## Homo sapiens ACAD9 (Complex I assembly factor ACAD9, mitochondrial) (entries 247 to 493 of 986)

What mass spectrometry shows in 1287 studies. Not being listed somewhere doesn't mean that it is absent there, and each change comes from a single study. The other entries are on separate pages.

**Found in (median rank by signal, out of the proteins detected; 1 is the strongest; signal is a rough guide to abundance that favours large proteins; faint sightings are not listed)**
• MDA-MB-231-LM2 cells | rank 1200 of 5600 (1 study)
• T-REx-293 cells | rank 1400 of 7100 (2 studies, 1200 to 1600)
• THP-1 macrophages | rank 1200 of 4800 (8 studies, middle half 940 to 1300)
• cardiac endothelial cells | rank 1500 of 8400 (1 study)
• NCI-H1568 cells | rank 1400 of 7200 (1 study)
• synovial fibroblasts | rank 1300 of 6000 (1 study)
• OCI-AML5 cells | rank 1300 of 5900 (1 study)
• CaOV3 cells | rank 1200 of 5000 (1 study)
• KM12SM cells | rank 1400 of 6700 (1 study)
• iPSC-derived podocytes | rank 970 of 3400 (1 study)
• U251 cells | rank 1200 of 5400 (3 studies, 1200 to 1400)
• brain endothelial cells | rank 1500 of 8500 (1 study)
• SK-MEL-147 cells | rank 1500 of 8000 (1 study)
• SK-BR-3 cells | rank 1100 of 4400 (2 studies, 900 to 1300)
• EOL-1 cells | rank 1300 of 5900 (1 study)
• MOLM-13 cells | rank 1500 of 7600 (2 studies, 1100 to 1800)
• PeTa cells | rank 1000 of 3700 (1 study)
• brown adipocytes | rank 930 of 3100 (1 study)
• osteoblasts | rank 1400 of 7100 (1 study)
• HFFF2 cells | rank 1400 of 6700 (1 study)
• CD8+ CAR-T cells | rank 1400 of 6400 (1 study)
• heart | rank 1000 of 3500 (4 studies, 820 to 1300)
• MOLT-4 cells | rank 1300 of 5600 (2 studies, 1200 to 1300)
• Caco-2 cells (Homo sapiens with Severe acute respiratory syndrome coronavirus 2) | rank 1200 of 5100 (4 studies, 730 to 2000)
• MRC-5 cells (Homo sapiens with Simian adenovirus Y25 with Severe acute respiratory syndrome coronavirus 2) | rank 1300 of 5900 (1 study)
• iPSC-derived astrocytes (Homo sapiens with JC polyomavirus) | rank 1500 of 7600 (1 study)
• neuroblastoma cells | rank 1100 of 3800 (1 study)
• RCC4 cells | rank 1400 of 6300 (1 study)
• PSN1 cells | rank 1600 of 8900 (1 study)
• WM239A cells | rank 1500 of 7200 (1 study)
• hepatocyte spheroids | rank 980 of 3200 (3 studies, 840 to 1100)
• skin tumor | rank 1400 of 6500 (1 study)
• endometrium | rank 1100 of 4000 (1 study)
• Panc-1 cells | rank 1300 of 5900 (7 studies, 480 to 1600)
• gingival epithelial cells | rank 580 of 1100 (1 study)
• GSC456 glioblastoma stem cells | rank 1400 of 7000 (1 study)
• HUVEC | rank 1400 of 6300 (6 studies, 1100 to 1600)
• SW1990 cells | rank 1500 of 7000 (1 study)
• cancer cell lines | rank 1400 of 6900 (2 studies, 1000 to 1900)
• SW620 cells | rank 1400 of 6500 (5 studies, 620 to 1700)
• UM-UC-3 cells | rank 1100 of 4100 (2 studies, 960 to 1300)
• dermal microvascular endothelial cells | rank 1400 of 6700 (2 studies, 720 to 2100)
• iris | rank 920 of 2800 (1 study)
• thoracic aorta | rank 1500 of 6800 (1 study)
• RD cells | rank 1600 of 7700 (2 studies, 1200 to 2000)
• pancreatic duct-like organoids | rank 1300 of 5200 (2 studies, 220 to 2300)
• liver endothelial cells | rank 1600 of 8400 (1 study)
• ERα-CALUX cells | rank 1200 of 4700 (1 study)
• A549 cells (Homo sapiens with Simian adenovirus Y25 with Severe acute respiratory syndrome coronavirus 2) | rank 1400 of 6400 (1 study)
• HCC1937 cells | rank 1100 of 4100 (1 study)
• HepAD38 cells | rank 1200 of 4400 (1 study)
• H441 cells | rank 1600 of 7600 (3 studies, 900 to 1900)
• HFF-1 cells (Homo sapiens with Human betaherpesvirus 5) | rank 1300 of 5100 (1 study)
• A549-hACE2 cells | rank 1500 of 6700 (1 study)
• QH cells | rank 1100 of 3500 (1 study)
• Huh7 cells (Homo sapiens with Severe acute respiratory syndrome coronavirus 2) | rank 1400 of 5900 (2 studies, 780 to 2000)
• lung endothelial cells | rank 1700 of 8500 (1 study)
• iPSC-derived macrophages | rank 1200 of 4500 (4 studies, 860 to 1600)
• skull | rank 1200 of 4200 (2 studies, 890 to 1400)
• visceral adipose tissue | rank 880 of 2400 (2 studies, 780 to 980)
• breast cell lines | rank 880 of 2300 (1 study)
• epidermal keratinocytes | rank 1100 of 3400 (2 studies, 970 to 1100)
• kidney endothelial cells | rank 1700 of 8500 (1 study)
• C-28/I2 cells | rank 1100 of 3800 (1 study)
• CuFi-5 cells | rank 1100 of 3700 (1 study)
• iPSC-derived cardiomyocytes | rank 1400 of 6000 (7 studies, 760 to 3800)
• aortic endothelial cells | rank 1400 of 6100 (2 studies, 1300 to 1500)
• LS174T cells | rank 1300 of 4700 (2 studies, 790 to 1700)
• AML cells | rank 1400 of 5800 (4 studies, 540 to 1800)
• internal thoracic artery endothelial cells | rank 1000 of 3000 (1 study)
• pericytes | rank 1500 of 6500 (1 study)
• hTERT RPE-1 cells | rank 1500 of 7100 (3 studies, 1200 to 3300)
• HFFF-TERT fibroblasts (Homo sapiens with Human betaherpesvirus 5) | rank 1500 of 7000 (2 studies, 1300 to 1700)
• BT12 cells | rank 890 of 2400 (1 study)
• pluripotent stem cells | rank 1400 of 5600 (1 study)
• SF188 cells | rank 960 of 2800 (1 study)
• SUM159PT cells | rank 1400 of 5600 (5 studies, 960 to 3600)
• low-grade serous ovarian carcinoma cell lines | rank 1400 of 5500 (1 study)
• MCF10A cells | rank 1400 of 5600 (9 studies, middle half 980 to 1600)
• NCI-H1975 cells | rank 1400 of 5500 (2 studies, 900 to 1800)
• MV4-11 cells | rank 1500 of 6300 (6 studies, 710 to 2000)
• Jurkat cells | rank 1500 of 6300 (16 studies, middle half 1200 to 1700)
• cortical organoids | rank 1300 of 4900 (4 studies, 1200 to 1600)
• A549-hACE2 cells (Homo sapiens with Severe acute respiratory syndrome coronavirus 2) | rank 1500 of 6700 (1 study)
• peripheral blood leukocytes | rank 1200 of 4100 (1 study)
• ME-1 cells | rank 1400 of 5800 (1 study)
• HCT116 cells | rank 1400 of 5400 (32 studies, middle half 1100 to 1600)
• brain microvascular endothelial cells | rank 1300 of 4900 (5 studies, 1100 to 1700)
• HT-1080 cells | rank 1300 of 5000 (5 studies, 200 to 1600)
• fibroblasts (Homo sapiens with human cytomegalovirus) | rank 1500 of 6600 (1 study)
• testis | rank 1400 of 5700 (1 study)
• A673 cells | rank 1400 of 5900 (2 studies, 1200 to 1600)
• SNU-387 cells | rank 1500 of 6300 (2 studies, 1100 to 1800)
• interventricular septum | rank 1400 of 5400 (1 study)
• Tig120 fibroblasts | rank 1100 of 3500 (1 study)
• thyroid gland | rank 1200 of 4100 (2 studies, 1200 to 1300)
• 3D bone model | rank 1100 of 3300 (1 study)
• Capan-2 cells | rank 1100 of 3700 (2 studies, 390 to 1900)
• SK-HEP-1 cells | rank 1100 of 3600 (1 study)
• leukemic stem/progenitor cells | rank 1700 of 7800 (1 study)
• 22Rv1 cells | rank 1400 of 5100 (9 studies, middle half 880 to 1800)
• liver | rank 1300 of 4700 (21 studies, middle half 1200 to 1400)
• WPMY-1 cells | rank 1100 of 3100 (1 study)
• SCaBER cells | rank 1400 of 5400 (1 study)
• olfactory neuroepithelial cells | rank 1000 of 2900 (1 study)
• primary hepatocytes | rank 1400 of 5400 (2 studies, 1300 to 1600)
• breast tumor | rank 1300 of 4400 (6 studies, 370 to 2000)
• RC-K8 cells | rank 1700 of 7800 (1 study)
• blood outgrowth endothelial cells | rank 1800 of 8300 (1 study)
• induced neurons | rank 1700 of 7600 (3 studies, 910 to 2200)
• monocyte-derived macrophages | rank 1300 of 4300 (9 studies, middle half 1200 to 1800)
• SK-N-BE(2) cells (Homo sapiens with Human alphaherpesvirus 3) | rank 1400 of 5600 (1 study)
• SK-N-BE(2) cells | rank 1600 of 6600 (2 studies, 1200 to 1900)
• pelvis | rank 1400 of 5400 (1 study)
• NT2 cells | rank 1500 of 6100 (2 studies, 1300 to 1700)
• JeKo-1 cells | rank 1400 of 5500 (1 study)
• H460 cells | rank 1300 of 4800 (2 studies, 180 to 2500)
• cancer-associated fibroblasts | rank 1600 of 6700 (2 studies, 1200 to 2000)
• low-density neutrophils | rank 1100 of 3200 (1 study)
• substantia nigra | rank 1400 of 5000 (2 studies, 1100 to 1700)
• epidermis | rank 970 of 2400 (2 studies, 580 to 1400)
• transplanted colon organoids | rank 1300 of 4700 (1 study)
• KCNR cells | rank 1800 of 8700 (1 study)
• SKOV3-IP1 cells | rank 1600 of 6300 (1 study)
• NCI-H23 cells | rank 1500 of 6100 (2 studies, 1100 to 2000)
• microglia | rank 1700 of 7200 (1 study)
• U937 cells | rank 1400 of 5400 (6 studies, 810 to 2300)
• intestinal epithelial cell monolayers | rank 1500 of 5500 (1 study)
• H4 neuroglioma cells | rank 1200 of 3500 (1 study)
• OECM-1 cells | rank 1600 of 6700 (1 study)
• OV81.2 cells | rank 1700 of 7200 (1 study)
• 2-cell embryo | rank 1600 of 6100 (1 study)
• NB4 cells | rank 1400 of 4900 (2 studies, 1100 to 1700)
• EBC-1 cells | rank 1400 of 5000 (2 studies, 1300 to 1600)
• HFFF-TERT fibroblasts | rank 1700 of 6900 (2 studies, 1600 to 1700)
• SK-OV-3 cells | rank 1300 of 4400 (4 studies, 1300 to 2100)
• SEM cells | rank 1800 of 8100 (1 study)
• Huh1 cells | rank 1600 of 5900 (2 studies, 910 to 2200)
• skeletal muscle | rank 1100 of 3200 (7 studies, 540 to 2100)
• HFFF-TERT fibroblasts (Homo sapiens with Vaccinia virus) | rank 1700 of 6900 (2 studies, 1600 to 1800)
• glioblastoma cells | rank 1700 of 6800 (4 studies, 820 to 2300)
• hippocampal graft (Homo sapiens with Mus musculus) | rank 1800 of 7600 (1 study)
• Purkinje cells | rank 1200 of 3400 (1 study)
• KM12C cells | rank 1700 of 6800 (1 study)
• cardiac organoids | rank 1500 of 5200 (2 studies, 1200 to 1700)
• epidermis of skin equivalent | rank 1200 of 3700 (1 study)
• granulosa cells | rank 1300 of 4000 (4 studies, 960 to 3000)
• Expi293F cells | rank 1200 of 3400 (1 study)
• glioma stem cells | rank 1700 of 7000 (3 studies, 1200 to 3100)
• LPS141 cells | rank 1700 of 6600 (1 study)
• HCC827 cells | rank 1400 of 4500 (2 studies, 630 to 2100)
• breast | rank 1600 of 5900 (3 studies, 770 to 1800)
• Panc 10.05 cells | rank 1500 of 5500 (1 study)
• DKFZ-BT40 cells | rank 1500 of 5600 (1 study)
• RKO cells | rank 1500 of 5600 (8 studies, middle half 1200 to 2000)
• honeycomb cyst airway | rank 1200 of 3500 (1 study)
• macrophages | rank 1200 of 3600 (2 studies, 810 to 1700)
• gingival fibroblasts (Homo sapiens with Human alphaherpesvirus 1) | rank 1500 of 5200 (1 study)
• HEL cells | rank 1500 of 5500 (1 study)
• HGEK-16 gingival keratinocytes (Homo sapiens with Aggregatibacter aphrophilus with Aggregatibacter actinomycetemcomitans) | rank 1200 of 3300 (1 study)
• skeletal muscle fibers | rank 960 of 2100 (2 studies, 940 to 980)
• skin-derived mast cells | rank 1300 of 4100 (1 study)
• HPB-ALL cells | rank 1200 of 3200 (1 study)
• neuroepithelial stem cells | rank 1200 of 3200 (1 study)
• HGEK-16 gingival keratinocytes (Homo sapiens with Aggregatibacter actinomycetemcomitans) | rank 1200 of 3300 (1 study)
• UMRC-2 cells | rank 1000 of 2400 (1 study)
• AC16 cells | rank 1700 of 6500 (2 studies, 1500 to 1800)
• HepG2 cells | rank 1600 of 5800 (21 studies, middle half 1200 to 2100)
• LGG275 astrocytoma cells | rank 1500 of 5300 (1 study)
• H1944 cells | rank 1100 of 2700 (1 study)
• bone marrow reticulocytes | rank 870 of 1700 (1 study)
• thyroid | rank 980 of 2200 (1 study)
• fibroblasts | rank 1600 of 5700 (6 studies, 1200 to 2200)
• RPMI-8226 cells | rank 1700 of 6200 (2 studies, 1300 to 2000)
• vertebra bone marrow | rank 1600 of 5400 (1 study)
• germinal vesicle oocytes | rank 1600 of 6000 (1 study)
• DKFZ-BT66 cells | rank 1600 of 5700 (1 study)
• coronary artery endothelial cells | rank 1300 of 3900 (4 studies, 1200 to 2900)
• CA1 region of hippocampus | rank 1500 of 5300 (1 study)
• BT-549 cells | rank 1600 of 5900 (4 studies, 750 to 2400)
• NCH82 cells | rank 1100 of 2600 (1 study)
• HAP1 cells | rank 1800 of 7100 (11 studies, middle half 1300 to 1900)
• pancreatic neuroendocrine neoplasm | rank 1800 of 7000 (1 study)
• iPSC-derived dopaminergic neurons | rank 2000 of 8800 (1 study)
• MNT-1 cells | rank 1600 of 5800 (2 studies, 1400 to 1800)
• HEK293A cells | rank 1400 of 4400 (1 study)
• fibroblasts (Homo sapiens with Murine respirovirus) | rank 1800 of 7300 (1 study)
• SET-2 cells | rank 1600 of 5900 (1 study)
• 1411H cells | rank 980 of 2100 (1 study)
• urothelial tumor cells | rank 1300 of 3700 (1 study)
• ReN-derived astrocytes | rank 1000 of 2300 (1 study)
• LP-1 cells | rank 1900 of 8100 (1 study)
• EA.hy926 cells | rank 1900 of 7900 (2 studies, 1700 to 2100)
• HEK293T cells | rank 1600 of 5400 (41 studies, middle half 1200 to 2100)
• N/TERT keratinocytes | rank 1500 of 4700 (1 study)
• liver metastasis | rank 1800 of 7000 (1 study)
• mesenchymal stem cells | rank 1500 of 4800 (4 studies, 1000 to 2400)
• pericytes (Homo sapiens with Human immunodeficiency virus 1 with Severe acute respiratory syndrome coronavirus 2) | rank 1700 of 6500 (1 study)
• umbilical vein endothelial cells | rank 1600 of 5400 (5 studies, 1000 to 2400)
• jejunal enteroids | rank 1800 of 6700 (1 study)
• HEK293 cells | rank 1700 of 5900 (48 studies, middle half 1200 to 2000)
• BEAS-2B cells | rank 1600 of 5100 (2 studies, 1500 to 1600)
• BJ-5ta cells | rank 1800 of 6400 (1 study)
• NBL-S cells | rank 1400 of 3900 (1 study)
• bone marrow mesenchymal stem cells | rank 1600 of 5500 (2 studies, 1200 to 2000)
• amniotic fluid cells | rank 1100 of 2700 (1 study)
• HK-2 cells (Homo sapiens with Severe acute respiratory syndrome coronavirus 2) | rank 1400 of 4300 (1 study)
• blood platelets | rank 1300 of 3700 (2 studies, 1100 to 1600)
• U2OS cells | rank 1500 of 4800 (20 studies, middle half 1100 to 2000)
• bone marrow mesenchymal stromal cells | rank 1500 of 4800 (2 studies, 1500 to 1600)
• IGROV1 cells | rank 1600 of 5200 (1 study)
• LM3 cells | rank 1600 of 5300 (1 study)
• A549 cells | rank 1800 of 6300 (26 studies, middle half 1600 to 2100)
• jejunal enterocytes | rank 1700 of 6200 (1 study)
• CHLA-266 cells | rank 1200 of 2700 (1 study)
• peripheral blood mononuclear cells | rank 1700 of 6100 (4 studies, 1200 to 2000)
• cerebral cortex | rank 1700 of 5500 (4 studies, 1000 to 1900)
• chronic lymphocytic leukemia cells | rank 1400 of 3800 (3 studies, 1100 to 2100)
• Burkitt lymphoma tumor | rank 1600 of 4900 (1 study)
• urothelial cells (Homo sapiens with BK polyomavirus) | rank 2000 of 7500 (1 study)
• cerebellum | rank 1400 of 3700 (4 studies, 1100 to 1800)
• B cells | rank 1600 of 4900 (2 studies, 1200 to 2000)
• keratinocytes | rank 1400 of 4100 (6 studies, 790 to 1800)
• A549 cells (Homo sapiens with Influenza B virus) | rank 1600 of 5300 (1 study)
• osteosarcoma cells | rank 1900 of 7100 (1 study)
• HGEK-16 gingival keratinocytes (Homo sapiens with Aggregatibacter aphrophilus) | rank 1300 of 3300 (1 study)
• dermal fibroblasts | rank 1700 of 5700 (9 studies, middle half 1600 to 1800)
• urothelial cells | rank 2000 of 7500 (1 study)
• HGEK-16 gingival keratinocytes | rank 1300 of 3100 (1 study)
• pheochromocytoma cells | rank 1400 of 3600 (1 study)
• A2780 cells | rank 1900 of 7300 (3 studies, 1700 to 2400)
• monocyte-derived dendritic cells | rank 1000 of 2100 (1 study)
• SK-MEL-2 cells | rank 1800 of 6600 (1 study)
• SK-N-SH cells | rank 1300 of 3300 (1 study)
• midbrain organoids | rank 1500 of 4400 (2 studies, 1400 to 1600)
• head and neck squamous cell carcinoma tumor | rank 2200 of 9200 (1 study)
• intermediate monocytes | rank 1500 of 4100 (1 study)
• skin fibroblasts | rank 1400 of 3900 (8 studies, middle half 1200 to 1600)
• luminal progenitor cells | rank 1800 of 5800 (1 study)
• astrocytes | rank 1400 of 4000 (3 studies, 960 to 2300)
• ES-2 cells | rank 1600 of 4800 (1 study)
• T2 cells | rank 1600 of 4700 (1 study)
• memory T cells | rank 1700 of 5500 (1 study)
• lung adenocarcinoma cells | rank 1900 of 7100 (2 studies, 810 to 3100)
• brain | rank 1600 of 4900 (4 studies, 1300 to 1700)
• OE19 cells | rank 1300 of 3200 (1 study)
• mammary epithelial and breast cancer cell lines | rank 1500 of 4300 (1 study)